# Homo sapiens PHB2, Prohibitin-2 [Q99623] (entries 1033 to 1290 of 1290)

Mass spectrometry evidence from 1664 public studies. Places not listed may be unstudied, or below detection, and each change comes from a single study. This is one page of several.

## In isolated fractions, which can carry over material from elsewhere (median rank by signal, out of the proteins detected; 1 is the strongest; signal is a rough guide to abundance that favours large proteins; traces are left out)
naive pluripotent stem cells, chromatin: no. 300 of 5600 (1 study)
podocytes, integrin adhesion complexes: no. 67 of 280 (1 study)
PC-3 cells, extracellular vesicles: no. 240 of 3600 (1 study)
IMR-90 cells, lysosomes: no. 150 of 1300 (1 study)
placenta, extracellular matrix: no. 130 of 1100 (1 study)
foreskin fibroblasts, nucleus: no. 280 of 4500 (1 study)
MOLM-13 cells, mitochondria: no. 200 of 2100 (1 study)
fibroblasts, mitochondria-enriched membranes: no. 240 of 3100 (1 study)
U2OS cells, nucleus: no. 210 of 2300 (2 studies, 140 to 280)
Huh7 cells, cytoplasm: no. 330 of 5700 (1 study)
lung fibroblasts, extracellular matrix: no. 130 of 850 (1 study)
blood plasma, extracellular vesicles: no. 220 of 2500 (3 studies, 210 to 590)
pancreatic cancer cell lines, nucleus: no. 240 of 2800 (1 study)
REH cells, cell surface: no. 210 of 2300 (1 study)
OVCAR-8 cells, cell surface: no. 160 of 1300 (1 study)
lung scaffold, decellularized extracellular matrix: no. 99 of 480 (1 study)
spinal cord, synaptoneurosomes: no. 340 of 5500 (1 study)
SH-SY5Y cells, cell surface: no. 220 of 2300 (1 study)
retinal pigment epithelium, mitochondria-enriched fraction: no. 300 of 4100 (1 study)
Huh7 cells, polysomes (Homo sapiens with Zika virus): no. 140 of 960 (1 study)
HUVEC, extracellular matrix deposit: no. 190 of 1700 (1 study)
brain microvessels, microvessels: no. 190 of 1600 (1 study)
KOPN-8 cells, cell surface: no. 220 of 2100 (1 study)
U2OS cells, chromatin: no. 290 of 3600 (2 studies, 210 to 360)
16HBE14o- cells, microvesicles (Homo sapiens with Mycobacteroides abscessus): no. 320 of 4500 (1 study)
iPSC-derived cortical neurons, insoluble fraction: no. 270 of 3200 (1 study)
retina, RIPA buffer extract: no. 320 of 4600 (1 study)
HL-60 cells, nucleus: no. 210 of 1900 (1 study)
vascular smooth muscle cells, extracellular matrix: no. 100 of 480 (1 study)
umbilical vein endothelial cells, mitochondria (Homo sapiens with Acinetobacter baumannii): no. 240 of 2600 (1 study)
HCT116 cells, cytoplasm: no. 260 of 2700 (1 study)
lung, insoluble fraction: no. 190 of 1400 (1 study)
liver, RIPA-soluble fraction: no. 240 of 2200 (1 study)
RPE1 cells, chromatin: no. 350 of 4600 (1 study)
cerebral cortex, sarkosyl-insoluble fraction: no. 220 of 1800 (1 study)
foreskin fibroblasts, cytoplasm: no. 400 of 5900 (1 study)
HPDE6-C7 cells, cell-derived extracellular matrix: no. 130 of 570 (1 study)
middle frontal gyrus, membranes: no. 220 of 1700 (1 study)
virions (Zaire ebolavirus with Homo sapiens): no. 310 of 3300 (1 study)
Huh7 cells, polysomes (Homo sapiens with Poliovirus): no. 170 of 990 (1 study)
fetal cortex cerebroids, insoluble extracellular matrix fraction: no. 280 of 2500 (1 study)
KM12L4a cells, culture medium: no. 290 of 2700 (1 study)
HEK293T cells, polyG inclusions: no. 130 of 520 (1 study)
fibroblasts, nucleus: no. 470 of 6600 (1 study)
Huh7 cells, polysomes (Homo sapiens with Dengue virus): no. 170 of 880 (1 study)
kidney tubulointerstitium, extracellular matrix-enriched fraction: no. 240 of 1500 (1 study)
appendix, lysosome-enriched fraction: no. 280 of 2100 (1 study)
fibroblasts, nucleus (Homo sapiens with Murine respirovirus): no. 490 of 6600 (1 study)
MRC-5 cells, extracellular vesicles: no. 180 of 830 (1 study)
HIPEC cells, extracellular vesicles (Homo sapiens with Human betaherpesvirus 5): no. 300 of 2300 (1 study)
coronary artery endothelial cells, nucleus: no. 210 of 1200 (1 study)
SiHa cells, cytoplasm: no. 290 of 2200 (1 study)
HEK293 cells, extracellular vesicles: no. 180 of 770 (1 study)
myoblasts, membranes: no. 360 of 3000 (1 study)
HEK293 cells, nucleoplasm: no. 400 of 3700 (2 studies, 93 to 700)
RT4 cells, amyloid fraction: no. 240 of 1300 (1 study)
substantia nigra pars compacta, neuromelanin granules: no. 230 of 1200 (1 study)
virions (Human betaherpesvirus 5 with Homo sapiens): no. 320 of 2300 (2 studies, 240 to 390)
brain, extracellular matrix: no. 240 of 1200 (1 study)
aortic valve, core matrisome extract: no. 190 of 740 (1 study)
liver, RIPA-insoluble fraction: no. 270 of 1600 (1 study)
breast cancer bone metastatic cells, Dact1 condensates: no. 230 of 1100 (1 study)
trophectoderm stem cells, cell surface: no. 220 of 1000 (1 study)
bronchial epithelial cells, mucus: no. 440 of 4000 (1 study)
UM-UC-3 cells, extracellular matrix: no. 180 of 650 (1 study)
gastric mucus, mucus: no. 220 of 970 (1 study)
HEK293F cells, cytoplasm: no. 550 of 5700 (1 study)
iPSC-derived motor neurons, synaptosomes: no. 420 of 3300 (1 study)
blood plasma, depleted of abundant proteins: no. 440 of 3500 (2 studies, 390 to 500)
HT-1197 cells, amyloid fraction: no. 300 of 1500 (1 study)
frontal cortex, extracellular matrix: no. 230 of 900 (1 study)
fetal cortex cerebroids, cellular CHAPS-soluble fraction: no. 440 of 2700 (1 study)
BEAS-2B cells, nucleus: no. 520 of 3600 (1 study)
HEK293 cells, chromatin: no. 590 of 4500 (1 study)
stomach, ultrafiltrate below 10 kDa: no. 360 of 1700 (1 study)
vascular smooth muscle cells, extracellular vesicles: no. 570 of 3900 (1 study)
trophectoderm stem cells, extracellular vesicles: no. 440 of 2300 (1 study)
glomerulus, extracellular matrix-enriched fraction: no. 300 of 1100 (1 study)
Ewing sarcoma xenograft tumors, plasma membrane (Homo sapiens with Mus musculus): no. 400 of 1800 (1 study)
lung, soluble fraction: no. 460 of 2300 (1 study)
LNCaP cells, extracellular vesicles: no. 600 of 3800 (1 study)
cerebral cortex, insoluble fraction: no. 340 of 1200 (1 study)
MDA-MB-231 cells, extracellular vesicles: no. 460 of 2000 (1 study)
U2OS cells, microtubule-enriched residue: no. 550 of 2800 (1 study)
Huh7 cells, nucleus: no. 670 of 4200 (1 study)
Caco-2 cells, culture medium: no. 460 of 2000 (1 study)
pancreatic cancer cell lines, cell surface: no. 640 of 3600 (1 study)
HEK293T cells, culture medium: no. 430 of 1600 (1 study)
HBEC34-KT cells, culture medium: no. 800 of 5000 (1 study)
K562 cells, lysosomal insoluble fraction: no. 710 of 3600 (1 study)
ascites, extracellular vesicles: no. 670 of 2900 (1 study)
MDA-MB-231 cells, cytosol: no. 830 of 4200 (1 study)
HD-MB03 cells, nucleus: no. 610 of 2200 (1 study)
A549 cells, late endosomes (Homo sapiens with Influenza A virus): no. 1200 of 7200 (1 study)
nasal epithelial cells, mucus: no. 870 of 4000 (1 study)
A549 cells, early endosomes (Homo sapiens with Influenza A virus): no. 1200 of 7400 (1 study)
white matter, extracellular vesicles: no. 960 of 3500 (1 study)
retina, lysis buffer extract: no. 1100 of 4400 (1 study)
HEK293T cells, extracellular vesicles: no. 1200 of 4200 (1 study)
Jurkat cells, extracellular vesicles: no. 1300 of 4600 (1 study)

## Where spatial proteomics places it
mitochondrion: U2OS cells, NCI-H1568 cells, NCI-H1975 cells, NCI-H2009 cells, NCI-H727 cells, MRC-5 cells, fibroblasts, HFFF2 cells, liver, HEK293 cells, SGBS adipocytes, THP-1 cells, iNeurons, iPSC-CMs, A549 cells

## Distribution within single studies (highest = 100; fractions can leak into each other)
fractions of HEK293 cells: crude membranes 100, whole 62, plasma membrane 43, cytosol 5
SUM149PT cells 100, BT-20 cells 90, CAL-51 cells 90, HCC1419 cells 76, down to T47D cells 46
HCC2157 cells 100, MDA-MB-453 cells 77, HCC1937 cells 74, MDA-MB-231 cells 69, down to MDA-MB-468 cells 54
hepatocytes 100, Kupffer cells 38, hepatic stellate cells 22, liver sinusoidal endothelial cells 18
BV-173 cells cell surface 100, SUP-B15 cells cell surface 76, RS4;11 cells cell surface 73, TOM-1 cells cell surface 73, down to KOPN-8 cells cell surface 17
HL-60 cells 100, PLB-985 cells 60, ME-1 cells 57, Kasumi-1 cells 56, down to SKM-1 cells 24
KYSE-270 cells 100, SU.86.86 cells 98, TT cells 90, COR-L24 cells 27
2102Ep cells 100, embryonic stem cells 50, foreskin fibroblasts 47
NUGC cells 100, MKN cells 93, HFE cells 38
fractions of trophectoderm stem cells: nanovesicles 100, whole 39, extracellular vesicles 24
SK-N-AS cells 100, CAL-33 cells 80, HEK293T cells 70, Jurkat cells 43
HCT116 cells 100, HEK293T cells 70, RPE1 cells 59, U2OS cells 51
HPAC cells 100, MIA PaCa-2 cells 90, Panc 10.05 cells 72, SW1990 cells 51, down to PANC-1 cells 32
CaOV3 cells 100, OVSAHO cells 87, JHOC-5 cells 77, IGROV1 cells 72, down to SK-OV-3 cells 30
bone marrow reticulocytes 100
gastric tumor tissue 100, gastric tumor tissue immune cells 63, gastric tumor stroma 42
MDA-MB-231 cells mitochondria 100, MCF-12F cells mitochondria 51, T47D cells mitochondria 13
MCF10A cells 100, MDA-MB-231 cells 45, BT-549 cells 44
fractions of HEK293T cells: whole 100, SEC61b-positive ER membrane vesicles 55, microsomes 33
fractions of MDA-MB-231 cells: blebbisomes 100, motile vesicles 79, large extracellular vesicles 71, small extracellular vesicles 1

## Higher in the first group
PeS-9 (4 µM, 48 h) vs DMSO vehicle [human 22Rv1 prostate cancer cells]: 1.5× (n=3)
ARDS vs healthy control [sorted CD14++CD16- classical blood monocytes of adults]: 1.5× (n=4)
chronic granulomatous disease vs healthy [purified blood neutrophil granulocytes from humans]: 2.1× (n=5)
CHIR99021 vs untreated [concentrated conditioned medium of human bone marrow-derived multipotent stromal cells cultured in serum-free medium]: 1.7× (n=4)
adipogenic differentiation (14 days) vs undifferentiated [human bone marrow-derived mesenchymal stromal cells expanded in culture]: 2.8× (n=5)
50 µM morphine (24 h) vs untreated [extracellular vesicles released by primary human brain microvascular endothelial cells grown in culture]: 1.7× (n=3)
100 µM morphine (24 h) vs untreated [extracellular vesicles released by primary human brain microvascular endothelial cells grown in culture]: 1.7× (n=3)
cortical organoids (BrainPhys medium) vs undifferentiated iPSCs [10-week cortical organoids differentiated from human induced pluripotent stem cells vs human induced pluripotent stem cells (UCLiOO017-A-1 line)]: 2× (n=3)
60 days of differentiation vs undifferentiated stem cells [human neocortex-derived neuroepithelial stem cell cultures]: 1.6× (n=3)
90 days of differentiation vs undifferentiated stem cells [human neocortex-derived neuroepithelial stem cell cultures]: 1.6× (n=3)
120 days of differentiation vs undifferentiated stem cells [human neocortex-derived neuroepithelial stem cell cultures]: 1.7× (n=2)
rosiglitazone vs solvent control [adipocytes differentiated in culture from stromal vascular fraction cells of human subcutaneous adipose tissue]: 2.4× (n=7)
invasive carcinoma vs FOXJ1-negative epithelium [laser-microdissected epithelial cells from human fallopian tube lesions and high-grade serous carcinoma]: 1.6× (n=6)
Httex1 72Q-GFP vs GFP alone [urea-soluble insoluble fraction of human HEK293 cells transfected with huntingtin exon 1 constructs]: 2.9× (n=3)
hypoxia (1% O2, 1 week) vs normoxia (21% O2) [human HEK293 wild-type cells]: 1.6× (n=3)
narciclasine (24 h) vs DMSO [human HMC3 microglial cells]: 1.5× (n=3)
RSL3 vs vehicle (DMSO) [human HT-1080 fibrosarcoma cells]: 1.4× (n=3)
MERS-CoV infection (24 h) vs mock [human Huh7 hepatoma cells]: 1.6× (n=3)
replicative senescent vs proliferative, both ATP-supplemented [NP-40-insoluble fraction of human IMR90 lung fibroblasts]: 1.5× (n=4)
ATG12 knockout vs wild type [day-12 induced neurons derived from human H9 embryonic stem cells]: 1.4× (n=3)
aneurysm tissue without thrombus vs control aorta [infrarenal abdominal aorta tissue from human adults]: 2.6× (n=5)
day 60 vs day 5 of maturation, wild type [human iPSC-derived cardiomyocytes]: 2.4× (n=3)
day 60 vs day 5 of maturation, cTnC D65A mutant [human iPSC-derived cardiomyocytes]: 1.9× (n=3)
day 5 vs day 0 of doxycycline-induced NGN3 differentiation [human NGN3-inducible iPSC-derived neurons (NGN3m line) differentiated in culture]: 1.5× (n=3)
day 5 vs day 3 of doxycycline-induced NGN3 differentiation [human NGN3-inducible iPSC-derived neurons (NGN3m line) differentiated in culture]: 1.6× (n=3)
day 7 of differentiation vs day 0 iPSCs [human Ff-I01 iPSCs differentiated into hepatocyte-like cells in 2D culture]: 1.6× (n=3)
day 11 of differentiation vs day 0 iPSCs [human Ff-I01 iPSCs differentiated into hepatocyte-like cells in 2D culture]: 1.3× (n=3)
day 13 of differentiation vs day 0 iPSCs [human Ff-I01 iPSCs differentiated into hepatocyte-like cells in 2D culture]: 1.6× (n=3)
day 17 of differentiation vs day 0 iPSCs [human Ff-I01 iPSCs differentiated into hepatocyte-like cells in 2D culture]: 2.7× (n=2)
day 21 of differentiation vs day 0 iPSCs [human Ff-I01 iPSCs differentiated into hepatocyte-like cells in 2D culture]: 2× (n=3)
PMA vs untreated, in SNORD127-inactivated cells [human K562 cells with SNORD127 gene inactivated]: 1.5× (n=3)
imatinib-resistant ImR vs parental K562, both drug-free [human K562 chronic myeloid leukemia cells and their imatinib-resistant derivative ImR]: 2.9× (n=4)
hypoxia (1% O2, 48 h) vs normoxia at day 20 [iPSC-derived kidney organoids at day 20 of differentiation]: 1.6× (n=4)
differentiation day 2 (48 h) vs proliferating myoblasts (day -1) [immortalized human KM155C25 skeletal muscle satellite cells]: 1.3× (n=3)
differentiation day 3 (72 h) vs proliferating myoblasts (day -1) [immortalized human KM155C25 skeletal muscle satellite cells]: 1.4× (n=3)
differentiation day 4 (96 h) vs proliferating myoblasts (day -1) [immortalized human KM155C25 skeletal muscle satellite cells]: 1.4× (n=3)
severe alcohol-related hepatitis vs healthy liver [RIPA-insoluble protein fraction of human liver tissue]: 1.5× (n=11)
LNCaP prostate cancer cells vs benign RWPE-1 cells, both in MEM [human LNCaP prostate cancer cells vs human RWPE-1 benign prostate epithelial cells]: 1.5× (n=3)
tamoxifen-resistant (TAMR) vs parental, both serum-starved and unstimulated [human MCF7 breast cancer cells]: 2.7× (n=3)
tamoxifen-resistant (TAMR) cells with 4-hydroxytamoxifen vs parental cells in normal medium [human MCF7 breast cancer cells]: 2× (n=3)
formalin-fixed paraffin-embedded vs fresh frozen preservation [WHO grade I meningioma tumour tissue from patients]: 1.6× (n=8)
E14 (1 µM, 18 h) vs DMSO [human MM.1S multiple myeloma cells]: 2.2× (n=4)
acinar cell carcinoma vs normal [formalin-fixed paraffin-embedded pancreas tissue from people]: 1.8× (n=9)
day 59 duct-like organoids vs day 13 pancreatic progenitors [pancreatic cells differentiated in vitro from human embryonic stem cell line HUES8]: 1.4× (n=3)
day 8 vs day 0 of neuronal induction, 3D culture [human ReNcell neural stem cells differentiated into neurons]: 1.3× (n=2)
day 18 vs day 0 of neuronal induction, 3D culture [human ReNcell neural stem cells differentiated into neurons]: 1.4× (n=2)
FT671 vs DMSO, undifferentiated [human SH-SY5Y neuroblastoma cells]: 1.5× (n=3)
retinoic acid in 10% FBS for 6 days vs undifferentiated [human SH-SY5Y neuroblastoma cells]: 2.2× (n=3)
retinoic acid then retinoic acid plus TPA in 10% FBS for 6 days vs undifferentiated [human SH-SY5Y neuroblastoma cells]: 1.5× (n=3)
retinoic acid in 3% FBS for 6 days vs undifferentiated [human SH-SY5Y neuroblastoma cells]: 1.7× (n=3)
differentiation for 10 days vs undifferentiated, wild type [human SH-SY5Y neuroblastoma cells]: 1.8× (n=3)
FB23-2 (8 µM, 24 h) vs DMSO [patient-derived SU-DIPGXIII diffuse midline glioma cells]: 1.9× (n=3)
chronic vs acute stimulation at day 6 [in vitro stimulated primary human T cells]: 1.6× (n=3)
chronic vs acute stimulation at day 8 [in vitro stimulated primary human T cells]: 2× (n=3)
Semliki Forest virus infection vs mock [human THP-1 cells]: 2.4× (n=4)
MVA infection (12 h) vs mock-infected (12 h) [PMA-differentiated human THP-1 macrophages]: 1.7× (n=2)
MVA infection with cytosine arabinoside (12 h) vs mock-infected (12 h) [PMA-differentiated human THP-1 macrophages]: 1.6× (n=2)
heat-inactivated MVA (12 h) vs mock-infected (12 h) [PMA-differentiated human THP-1 macrophages]: 1.3× (n=2)
PMA-differentiated M0 macrophages vs undifferentiated THP-1 monocytes [PMA-differentiated human THP-1 macrophages vs human THP-1 cells]: 2.9× (n=3)

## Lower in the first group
TGS1 knockdown vs control shRNA [human acute myeloid leukaemia cells]: 1.6× (n=3)
24 h after induction vs uninduced, both DMSO vehicle [chromatin fraction of human BLaER1 cells]: 1.6× (n=3)
TNT10 nanotube surface vs untreated titanium scaffold [human bone marrow mesenchymal stem cells (hBMSCs) cultured on porous Ti-6Al-4V scaffolds for 24 h]: 2.4× (n=3)
BT-549 triple-negative breast cancer cells vs non-tumorigenic MCF-10A cells [human BT-549 breast cancer cells vs human MCF-10A breast epithelial cells]: 2.3× (n=9)
RS-35d (20 µM, 24 h) vs DMSO vehicle [human BxPC-3 pancreatic ductal adenocarcinoma cells]: 1.5× (n=3)
hESC-macrophage engraftment vs no macrophages, day 3 [engineered cardiac microtissues from human embryonic stem cell-derived cardiomyocytes and fibroblasts]: 1.9× (n=7)
hESC-macrophage engraftment vs no macrophages, day 14 [engineered cardiac microtissues from human embryonic stem cell-derived cardiomyocytes and fibroblasts]: 1.9× (n=9)
day 43 vs day 0 of differentiation [human cerebral organoids derived from stem cells]: 1.5× (n=4)
day 70 vs day 0 of differentiation [human cerebral organoids derived from stem cells]: 1.6× (n=4)
day 120 vs day 0 of differentiation [human cerebral organoids derived from stem cells]: 1.5× (n=4)
L37AY40A mutant anastellin (30 µM, 24 h) vs untreated [conditioned basal media from primary human coronary artery smooth muscle cells]: 2.2× (n=3)
25 µM mitragynine (24 h) vs DMSO vehicle [human HT-29 colorectal adenocarcinoma cells]: 2.4× (n=5)
50 µM mitragynine (24 h) vs DMSO vehicle [human HT-29 colorectal adenocarcinoma cells]: 2.2× (n=5)
poliovirus (3 h) vs mock [polysomes isolated from human Huh7 cells]: 2.7× (n=3)
poliovirus (4 h) vs mock [polysomes isolated from human Huh7 cells]: 6.8× (n=3)
day 2 vs day 0 of neuronal differentiation [H9 human embryonic stem cells differentiating into induced neurons by NGN2 induction]: 1.3× (n=2)
day 8 vs day 0 of neuronal differentiation [H9 human embryonic stem cells differentiating into induced neurons by NGN2 induction]: 1.3× (n=2)
day 12 vs day 0 of neuronal differentiation [H9 human embryonic stem cells differentiating into induced neurons by NGN2 induction]: 1.3× (n=2)
MYLIP knockdown vs non-targeting control [lysosomes isolated by Lyso-IP from human K562 CRISPRi cells (total lysosomal extract)]: 1.3× (n=3)
hepatocellular carcinoma tumor vs adjacent non-tumor tissue [liver tissue from patients with hepatocellular carcinoma]: 1.7× (n=124)
day 15 of differentiation vs day 0, wild type [human LUHMES cells differentiated towards neurons in culture]: 1.6× (n=3)
CL1-5 cell line vs CL1-0 cell line [membrane proteins from human lung adenocarcinoma cell lines]: 1.8× (n=3)
classical Hodgkin lymphoma cells vs germinal centre B cells [laser-microdissected cells from FFPE lymph node tissue of a patient with composite lymphoma]: 2.3× (n=4, technical repeats)
long-term estrogen-deprived (LTED) vs parental, both serum-starved and unstimulated [human MCF7 breast cancer cells]: 1.6× (n=3)
long-term estrogen-deprived (LTED) cells in their own estrogen-free medium vs parental cells in normal medium [human MCF7 breast cancer cells]: 1.7× (n=3)
long-term estrogen deprivation vs parental regular medium [human MCF7 breast cancer cells]: 1.6× (n=3)
MDA-MB-231 triple-negative breast cancer cells vs non-tumorigenic MCF-10A cells [human MDA-MB-231 breast cancer cells vs human MCF-10A breast epithelial cells]: 2.2× (n=9)
100 nM crenolanib vs DMSO control [extracellular vesicles secreted by human MOLM-14 acute myeloid leukemia cells]: 1.8× (n=3)
10 nM crenolanib plus 50 nM HPI-1 vs DMSO control [extracellular vesicles secreted by human MOLM-14 acute myeloid leukemia cells]: 1.5× (n=3)
differentiation time point 10 vs time point 1 [human iPSC-derived patterned motor neurons]: 2.2× (n=2)
PC3 prostate cancer cells vs benign RWPE-1 cells, both in MEM [human PC3 prostate cancer cells vs human RWPE-1 benign prostate epithelial cells]: 1.6× (n=3)
palbociclib alone (enlarged) vs palbociclib plus Torin1 for 6 days [human RPE1 cells arrested in G1 with palbociclib]: 1.3× (n=3)
keloid scar vs adjacent normal skin [normal skin tissue adjacent to keloid scars from patients]: 2.5× (n=6)
osteoblastic vs osteolytic prostate cancer bone metastasis [decalcified lumbar vertebral cancellous bone from human cadavers]: 1.6× (n=14)
severe obesity vs non-obese controls [visceral abdominal adipose tissue of adults]: 1.7× (n=16)

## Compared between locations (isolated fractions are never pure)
embryonal carcinoma cells vs foreskin fibroblasts [Homo sapiens]: 2.3× higher (n=3)
density fraction 4 (endo-lysosomal-enriched EVs) vs fraction 1 (plasma membrane-enriched EVs) [extracellular vesicles isolated by density gradient from postmortem brain tissue of individuals with Alzheimer's disease]: 2.6× higher (n=8)
density fraction 7 (mitochondria-enriched EVs) vs fraction 4 (endo-lysosomal-enriched EVs) [extracellular vesicles isolated by density gradient from postmortem brain tissue of individuals with Alzheimer's disease]: 7.3× higher (n=8)
density fraction 8 vs fraction 1 [extracellular vesicles isolated by density gradient from postmortem brain tissue of individuals with Alzheimer's disease]: 44× higher (n=5)
membrane/organelle fraction vs cytosol, resting cells [Homo sapiens CD4+ T cells]: 4.3× higher (n=3)
fibroblasts vs embryonic stem cells [Homo sapiens]: 1.8× lower (n=3)
fibroblasts vs iPSCs [Homo sapiens]: 1.5× lower (n=3)
foreskin fibroblasts vs H9 embryonic stem cells [Homo sapiens]: 1.4× lower (n=3)
nuclear vs cytoplasmic fraction, mock-infected [Homo sapiens foreskin fibroblasts]: 1.9× higher (n=3)
tumor cell regions vs cancer-associated fibroblast regions [Homo sapiens]: 2.3× higher (n=3)
nuclear fraction vs cytoplasmic fraction [Homo sapiens HEK293F cells]: 3.3× higher (n=4)
microsomes vs cell lysate [human HEK293T cells expressing cleavable epitope-tagged REEP5]: 2.5× lower (n=3)
microsomes vs cell lysate [human HEK293T cells expressing cleavable epitope-tagged SEC61b]: 2.8× lower (n=3)
hepatic stellate cells vs hepatocytes [Homo sapiens]: 3.9× lower (n=3)
HepG2 cells vs PH5CH hepatocytes [Homo sapiens]: 1.8× higher (n=3)
hiPS cells vs HEK293 cells, both carrying inducible KRAB-dCas9 [Homo sapiens]: 1.6× higher (n=3)
KURAMOCHI vs CAOV3 cells [Homo sapiens]: 1.7× lower (n=6)
liver sinusoidal endothelial cells vs hepatocytes [Homo sapiens]: 5.6× lower (n=3)
low-density vs normal-density neutrophils, both from G-CSF-treated donors [Homo sapiens]: 1.8× higher (n=6)
blood vessels vs alveoli [laser-microdissected formalin-fixed paraffin-embedded lung sections from people with idiopathic pulmonary fibrosis]: 1.9× lower (n=3)
MoVes vs small EVs [extracellular vesicles from human MDA-MB-231 breast cancer cells]: 250× higher (n=3)
monocytes vs CD8+ T cells [Homo sapiens]: 1.6× lower (n=4)
nucleus vs whole cell input [human neural stem cells]: 1.5× lower (n=4)
stroma vs tumor epithelium [Homo sapiens]: 2.2× lower (n=15)
fast-twitch vs slow-twitch fibers, before training [Homo sapiens skeletal muscle fibers]: 1.6× lower (n=5)
small membrane-bound remnants vs cell lysate [human SW480 colorectal cancer cells]: 6× lower (n=3)
large extracellular vesicles vs cell lysate [human SW620 colorectal cancer cells]: 67× lower (n=3)
type 2 vs type 1 fibres, before training [Homo sapiens]: 1.7× lower (n=4)
white matter vs cortex in control brain [laser-microdissected formalin-fixed post-mortem human brain tissue]: 1.9× lower (n=3)

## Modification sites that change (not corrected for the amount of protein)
S151 phosphorylation (Q99623): 10% serum (10 min) vs untreated [human HaCaT cells]: 2.3× lower (n=4)
S267 phosphorylation (Q99623): MRTX1257 (24 h) vs DMSO [human MIA PaCa-2 pancreatic cancer cells]: 1.3× higher (n=4)
S267 phosphorylation (Q99623): DYRK1A(WT)-SFB overexpression vs parental [human RPE-1 retinal pigment epithelial cells]: 1.5× higher (n=4)
S267 phosphorylation (Q99623): kinase-dead DYRK1A(K188R)-SFB vs wild-type DYRK1A-SFB overexpression [human RPE-1 retinal pigment epithelial cells]: 1.7× lower (n=4)
S267 phosphorylation (Q99623): 4 days vs 0 min of differentiation [human pluripotent stem cells differentiating into cerebral organoids]: 1.4× lower (n=4)
S267 phosphorylation (Q99623): 8 days vs 0 min of differentiation [human pluripotent stem cells differentiating into cerebral organoids]: 1.8× lower (n=4)
S291 phosphorylation (Q99623): LB-100 (4 µM, 12 h) vs untreated [human SW-480 colorectal adenocarcinoma cells]: 1.6× lower (n=4)
S293 phosphorylation (Q99623): cisplatin for 24 h vs untreated, V5-CT45 cells [human OVCAR5 ovarian cancer cells]: 2.6× lower (n=4)
S293 phosphorylation (Q99623): USP7 inhibitor (4 h) vs untreated [human retinal pigment epithelial cells]: 1.4× higher (n=2)
S293 phosphorylation (Q99623): 8 days vs 0 min of differentiation [human pluripotent stem cells differentiating into cerebral organoids]: 1.4× lower (n=4)
S91 phosphorylation (Q99623): CT45 siRNA vs control siRNA, carboplatin [human 59M ovarian cancer cells]: 2.3× lower (n=4)
S92 phosphorylation (Q99623): 4 days vs 0 min of differentiation [human pluripotent stem cells differentiating into cerebral organoids]: 1.4× lower (n=4)
S92 phosphorylation (Q99623): 8 days vs 0 min of differentiation [human pluripotent stem cells differentiating into cerebral organoids]: 1.4× lower (n=4)
T288 phosphorylation (Q99623): 10% serum (10 min) vs untreated [human HepG2 cells]: 38× higher (n=4)